# Mus musculus Ssu72 – RNA polymerase II subunit A C-terminal domain phosphatase SSU72

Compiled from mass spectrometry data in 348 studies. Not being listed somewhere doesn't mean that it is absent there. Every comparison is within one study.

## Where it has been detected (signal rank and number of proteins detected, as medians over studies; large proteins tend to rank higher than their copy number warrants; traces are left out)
* pancreatic cancer organoids | #1100 of 5100 (1 study)
* marginal zone B cells | #1200 of 4900 (1 study)
* splenic marginal zone B cells | #1200 of 4900 (1 study)
* hepatoma cells | #1700 of 8600 (1 study)
* CD8+ T cells | #1600 of 6500 (14 studies, middle half 1400 to 2300)
* mini-oocytes | #1600 of 6000 (1 study)
* CD4+ T cells | #1700 of 6600 (8 studies, middle half 1500 to 2200)
* blood progenitor cells | #2000 of 8300 (1 study)
* activated B cells | #2000 of 7800 (2 studies, 1600 to 2400)
* neuroblastoma tumor | #2100 of 8200 (2 studies, 1400 to 2800)
* Ba/F3 cells | #1600 of 4900 (3 studies, 1600 to 2300)
* MutuDC cells | #1900 of 6400 (1 study)
* retinal progenitor cells | #1600 of 4700 (1 study)
* BV-2 cells | #1800 of 6100 (4 studies, 1300 to 3400)
* Neuro-2a cells | #2000 of 6900 (3 studies)
* embryonic stem cells | #1800 of 5100 (22 studies, middle half 1600 to 2000)
* posterior presomitic mesoderm | #2100 of 7400 (1 study)
* morula | #1600 of 4300 (2 studies, 900 to 2400)
* neural stem cells | #2000 of 6000 (2 studies, 1400 to 2500)
* anterior presomitic mesoderm | #2200 of 7500 (1 study)
* somites | #2200 of 7500 (1 study)
* head | #2000 of 5800 (1 study)
* B cells | #2000 of 6000 (3 studies, 1900 to 5100)
* forebrain excitatory neurons | #1800 of 4700 (1 study)
* ovary | #2200 of 6900 (2 studies, 1400 to 2900)
* calvarial osteoblasts | #1800 of 4800 (1 study)
* hematopoietic progenitor cells | #2100 of 6600 (1 study)
* primary hepatocytes | #1800 of 4900 (2 studies, 1800 to 1900)
* Th2 cells | #2200 of 7100 (1 study)
* blastocyst | #1900 of 5100 (2 studies)
* small cell lung cancer cells | #2000 of 5700 (1 study)
* neocortex | #1900 of 5100 (1 study)
* activated CD4+ T cells | #1900 of 4800 (1 study)
* cytotoxic T cells | #2200 of 6600 (5 studies, 2000 to 2400)
* spleen T cells | #1600 of 3300 (1 study)
* embryo head | #2300 of 7400 (1 study)
* embryo | #2000 of 5400 (2 studies, 1600 to 2400)
* T-cell blasts | #1800 of 4100 (1 study)
* CGR8 cells | #2200 of 6000 (1 study)
* gastruloids | #2000 of 5000 (1 study)
* IMG microglial cells | #2500 of 7700 (2 studies, 2400 to 2500)
* bone marrow inflammatory monocytes | #2300 of 6700 (1 study)
* C2C12 myotubes | #1700 of 3800 (3 studies, 1400 to 3400)
* Hepa 1-6 cells | #2200 of 6100 (2 studies, 1100 to 3300)
* natural killer cells | #1900 of 4600 (2 studies, 1400 to 2400)
* preMegE bone marrow progenitors | #1800 of 4200 (1 study)
* embryonic fibroblasts | #2300 of 6400 (18 studies, middle half 2000 to 2700)
* pluripotent stem cells | #2400 of 7000 (1 study)
* cardiac outflow tract | #2300 of 6200 (1 study)
* leukemia stem cells | #2300 of 6100 (2 studies, 2200 to 2400)
* dorsal root ganglion | #2800 of 8800 (2 studies, 2300 to 3300)
* Hoxb8 progenitor cells | #2000 of 4800 (1 study)
* colon (Mus musculus with Citrobacter rodentium) | #2000 of 4700 (1 study)
* Hoxb8-derived macrophages | #2100 of 5100 (2 studies, 1600 to 2700)
* pancreatic epithelial cells | #2200 of 5400 (1 study)
* cultured microglia | #2500 of 7000 (1 study)
* preCFU-E bone marrow progenitors | #2000 of 4400 (1 study)
* intestine | #2700 of 7800 (2 studies, 1900 to 3400)
* spleen B cells | #2300 of 5900 (2 studies, 2000 to 2700)
* AML cells | #2300 of 5600 (1 study)
* hepatocytes | #2200 of 5300 (4 studies, 1100 to 5200)
* mIMCD-3 cells | #2200 of 5100 (2 studies, 1500 to 2800)
* T cells | #2400 of 6100 (3 studies, 1700 to 2500)
* activated splenocytes | #2200 of 5000 (1 study)
* pancreatic cancer cells | #2600 of 7100 (1 study)
* thymus | #2700 of 7800 (3 studies, 1800 to 3600)
* spermatocytes | #2600 of 7000 (1 study)
* splenic red pulp macrophages | #2500 of 6400 (1 study)
* full-grown oocytes | #2100 of 4200 (1 study)
* muscle satellite cells | #1600 of 2700 (1 study)
* round spermatids | #2500 of 6100 (2 studies, 2400 to 2500)
* bone marrow monocytes | #2100 of 4100 (1 study)
* spleen | #2700 of 7000 (10 studies, middle half 2600 to 3100)
* bone marrow pro/pre-B cells | #2100 of 4200 (1 study)
* kidney medullary cells | #2100 of 4200 (1 study)
* lung adenocarcinoma cells | #2400 of 5500 (1 study)
* spermatogonia | #2500 of 5900 (2 studies, 2500 to 2600)
* paw skin | #2800 of 6900 (2 studies, 2700 to 2800)
* MPC3 cells | #1700 of 2500 (1 study)
* embryonic cerebral cortex | #2600 of 6200 (2 studies, 2300 to 3000)
* macrophages | #2500 of 5500 (2 studies, 2200 to 2800)
* cancer-associated fibroblasts | #2500 of 5500 (1 study)
* Th17 cells | #1900 of 3100 (1 study)
* KP-1 cells | #2000 of 3600 (1 study)
* podocytes | #2900 of 7400 (1 study)
* KPK cells | #2100 of 3700 (1 study)
* pre-B cells | #1900 of 3100 (1 study)
* colon | #3300 of 8800 (3 studies, 3200 to 3300)
* iKras PDAC cells | #2500 of 5100 (1 study)
* AML12 cells | #2700 of 5800 (2 studies, 1800 to 3500)
* lung fibroblasts | #3000 of 7100 (1 study)
* muscle stem cells | #2700 of 5900 (2 studies, 2400 to 3000)
* tenocytes | #2800 of 6200 (1 study)
* mammary tumor cells | #1800 of 2700 (1 study)
* pericytes | #2500 of 5000 (1 study)
* mast cells | #2900 of 6600 (1 study)
* RAW264.7 cells | #2600 of 5300 (3 studies, 2500 to 2700)
* skeletal muscle | #2900 of 6500 (3 studies, 2200 to 3700)
* C2C12 cells | #2800 of 6100 (2 studies, 2200 to 3400)
* immortalized bone marrow-derived macrophages | #2400 of 4400 (5 studies, 1300 to 2700)
* lens | #2000 of 3100 (2 studies, 1800 to 2200)
* MII oocytes | #2600 of 5200 (2 studies, 2100 to 3100)
* γδT17 cells | #2800 of 6100 (1 study)
* bone marrow-derived macrophages | #2900 of 6300 (6 studies, 2300 to 3900)
* preosteoclasts | #2700 of 5600 (1 study)
* peritoneal macrophages | #3000 of 6800 (1 study)
* pancreatic islets | #3100 of 7200 (4 studies, 3100 to 3300)
* peritoneal exudate cells | #2500 of 4700 (1 study)
* GT1-7 cells | #2200 of 3700 (1 study)
* testis | #3000 of 6600 (6 studies, 2500 to 4000)
* late 1-cell embryo | #2700 of 5200 (2 studies, 2200 to 3200)
* naive CD8+ T cells | #2600 of 4700 (2 studies, 2300 to 2900)
* Paneth cells (Mus musculus with Salmonella enterica) | #2600 of 4600 (1 study)
* skin fibroblasts | #2800 of 5400 (1 study)
* Paneth cells | #2600 of 4600 (1 study)
* LM3 cells | #2900 of 5800 (1 study)
* spinal cord macrophages | #3500 of 8400 (1 study)
* cortex | #3100 of 6700 (1 study)
* BMA3.1A7 cells | #2800 of 5500 (1 study)
* cortical neurons (Mus musculus with West Nile virus) | #2700 of 4800 (1 study)
* femur | #3000 of 6200 (1 study)
* stomach | #3400 of 7700 (3 studies, 3200 to 3400)
* aorta | #2700 of 4800 (1 study)
* glomeruli | #3900 of 9700 (1 study)
* Hoxb8-derived neutrophils | #2500 of 3900 (1 study)
* cortical GFP-negative cells | #2200 of 3200 (1 study)
* induced regulatory T cells | #2400 of 3800 (1 study)
* bone marrow | #3500 of 7600 (2 studies, 3300 to 3600)
* soleus muscle | #2800 of 5000 (2 studies, 2200 to 3400)
* Y1 cells | #2300 of 3400 (1 study)
* large intestine | #3400 of 7300 (1 study)
* NIH-3T3 cells | #2800 of 4900 (3 studies, 2400 to 3300)
* retina | #3200 of 6100 (5 studies, 2200 to 4800)
* LLC cells | #3000 of 5500 (1 study)
* glomerulus | #3200 of 6200 (2 studies, 2700 to 3800)
* spinal cord stem cell cultures | #2900 of 4900 (1 study)
* heart | #3100 of 5700 (6 studies, 2400 to 4300)
* cortical neurons | #3100 of 5800 (6 studies, 2900 to 4100)
* naive CD4+ T cells | #2600 of 3800 (3 studies, 1500 to 2700)
* primary myoblasts | #3000 of 5000 (2 studies, 2700 to 3200)
* intestinal epithelial cells | #3600 of 7300 (1 study)
* J774A.1 cells | #3300 of 5900 (1 study)
* forearm bone | #3400 of 6400 (1 study)
* kidney | #3500 of 6700 (10 studies, middle half 3400 to 3700)
* primary neurons | #4100 of 9200 (1 study)
* liver | #3400 of 6100 (32 studies, middle half 2800 to 3600)
* B16 cells | #3300 of 5600 (1 study)
* lung | #3600 of 7000 (9 studies, middle half 3200 to 4300)
* forebrain | #3800 of 7600 (1 study)
* astrocytes | #3600 of 6800 (2 studies, 3100 to 4200)
* lymph node T cells | #3700 of 7000 (1 study)
* pancreas | #3800 of 7400 (2 studies, 3500 to 4100)
* MEF cells | #3200 of 5100 (1 study)
* cerebellum | #3500 of 6300 (4 studies, 2200 to 4800)
* microglia | #3600 of 6300 (7 studies, 1300 to 4700)
* cecum | #2900 of 4200 (1 study)
* colon epithelial cells | #3800 of 6800 (3 studies, 2200 to 4600)
* bEnd.3 cells | #3400 of 5300 (2 studies)
* pelvis | #3600 of 6100 (1 study)
* intestinal organoids | #3400 of 5300 (2 studies, 2900 to 3900)
* MH22a cells | #3700 of 6300 (1 study)
* gonadal adipose tissue | #3800 of 6400 (1 study)
* subcutaneous white adipose tissue | #4000 of 7100 (2 studies, 3800 to 4200)
* E0771 cells | #3700 of 6000 (1 study)
* cerebral cortex | #4000 of 7000 (5 studies, 3000 to 5700)
* sciatic nerve | #4100 of 7000 (3 studies, 3600 to 4400)
* B16-F10 cells | #4300 of 7400 (1 study)
* epididymal white adipose tissue | #4200 of 6700 (2 studies, 3800 to 4500)
* brain | #4300 of 7100 (12 studies, middle half 3400 to 4800)
* spinal cord neural stem cells | #3700 of 5400 (1 study)
* hippocampus | #4200 of 6800 (7 studies, 3400 to 5000)
* kidney glomerulus | #4800 of 8800 (1 study)
* prefrontal cortex | #4100 of 6200 (1 study)
* ileum | #4100 of 6100 (1 study)
* ML-1 cells | #4500 of 7000 (1 study)
* blood myeloid cells | #4200 of 6000 (1 study)
* adipose tissue | #4300 of 6500 (1 study)
* distal colon | #4200 of 6000 (1 study)
* MIN6 cells | #5000 of 8300 (1 study)
* spinal cord | #4500 of 6900 (1 study)
* gonadal white adipocytes | #4900 of 7600 (1 study)
* kidney tubules | #4600 of 6600 (1 study)
* fibroblasts | #5100 of 7900 (1 study)
* thoracic aorta | #5500 of 7900 (1 study)
* thalamus | #6000 of 8800 (1 study)
* visceral adipose tissue | #6000 of 8700 (1 study)
* subcutaneous adipose tissue | #6000 of 8700 (1 study)

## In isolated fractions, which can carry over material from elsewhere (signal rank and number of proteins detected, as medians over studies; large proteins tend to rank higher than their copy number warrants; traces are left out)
* liver, nucleus | #540 of 2800 (1 study)
* embryonic stem cells, nuclear extract | #790 of 3800 (1 study)
* bone marrow neutrophils, neutrophil extracellular traps | #1000 of 4600 (1 study)
* embryonic stem cells, chromatin | #1500 of 7900 (1 study)
* epiblast stem cells, chromatin | #1100 of 4000 (1 study)
* early differentiated embryonic stem cells, chromatin | #1200 of 4200 (1 study)
* cerebral cortex, cytosol | #2100 of 8200 (1 study)
* embryonic stem cells, nucleus | #1900 of 6700 (1 study)
* bone marrow, cytoplasm | #2100 of 7300 (1 study)
* hippocampus, cytosol | #2300 of 7800 (1 study)

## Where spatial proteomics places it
* nucleus | liver

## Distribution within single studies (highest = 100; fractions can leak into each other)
* blastocyst 100, MII oocytes 85, late 1-cell embryo 67, morula 66, down to 4-cell embryo 44
* microglia 100, BV-2 cells 37, cultured microglia 27
* dorsal root ganglion 100, paw skin 71, dorsal spinal cord 37, sciatic nerve 33
* fractions of neural stem cells: cytosol 100, whole 58, nucleus 24

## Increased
* blastocyst vs full-grown oocyte — blastocysts from C57BL/6J female x PWK/PhJ male mice, cultured in vitro from 8-cell embryos vs full-grown oocytes of C57BL/6J female mice — quantified only in Blastocyst (n=2)
* Acly shRNA knockdown vs control — mouse C3H10T1/2 cells — 1.6x (n=3)
* Ant2 knockout vs wild type — CD8 T cells from spleen of mice — quantified only in Ant2 knockout (n=5)
* LPS (24 h) vs untreated — immortalized mouse macrophages (wild type) — 1.9x (n=3)
* IgE and IL-33 vs untreated — cultured primary mouse mast cells — 1.5x (n=4)
* IL-4 and IL-33 vs untreated — cultured primary mouse mast cells — 1.8x (n=4)
* 4F mini-oocytes (day 21) vs in vivo fully grown oocytes — oocyte-like cells (mini-oocytes) induced in culture from mouse embryonic stem cells vs fully grown oocytes collected from ovaries of mice — 2.1x (n=3)
* 8F mini-oocytes (day 21) vs in vivo fully grown oocytes — oocyte-like cells (mini-oocytes) induced in culture from mouse embryonic stem cells vs fully grown oocytes collected from ovaries of mice — 1.8x (n=3)

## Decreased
* wild-type C. rodentium-attached cells (6 dpi) vs uninfected — EpCAM+ colonic epithelial cells sorted from distal colon of C57BL/6 mice — 2.4x (n=3)
* CRM12 C. rodentium-attached cells (6 dpi) vs uninfected — EpCAM+ colonic epithelial cells sorted from distal colon of C57BL/6 mice — 2.2x (n=3)
* cycloheximide (12 h) vs untreated (12 h) — cultured early preimplantation embryos of mice — 2.4x (n=2)
* 6-AN/Cys@ZIF-8 (24 h) vs untreated — mouse Hepa1-6 hepatoma cells — 1.5x (n=4)
* 4 weeks vs 1 week of age — kidney of C57BL/6J mice — 1.6x (n=10)
* osmotic stress (sucrose 450 mosm/L, 24 h) vs control medium, both mock transfected — mouse embryonic fibroblast (MEF) cells — 2x (n=5)
* 24 h 2D culture of primary hepatocytes vs whole liver — primary hepatocytes isolated from liver of adult male C57BL/6NTac mice and 2D-cultured vs liver of adult male C57BL/6NTac mice — 2.2x (n=8)
* 14-week-old vs 4-week-old females — sciatic nerve of C57BL/6J mice — 1.5x (n=3)

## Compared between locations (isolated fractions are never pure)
* isolated brain endothelial cells vs full brain tissue — Mus musculus — 2x higher (n=4)
* dorsal spinal cord vs dorsal root ganglia — Mus musculus — 2.7x lower (n=6)
* liver vs brain — Mus musculus — 1.6x higher (n=2)
* nucleus vs whole cell input — mouse neural stem cells — 2.5x lower (n=4)
* nucleus vs cytosol — mouse neural stem cells — 4.4x lower (n=4)
* TIS vs parental cell lysate — Mus musculus T-cell blasts — 7.6x lower (n=3)
* exosomes vs parental cell lysate — Mus musculus T-cell blasts — 81x lower (n=3)
* TIS vs parental cell lysate — Mus musculus T-cell blasts — 20x lower (n=3)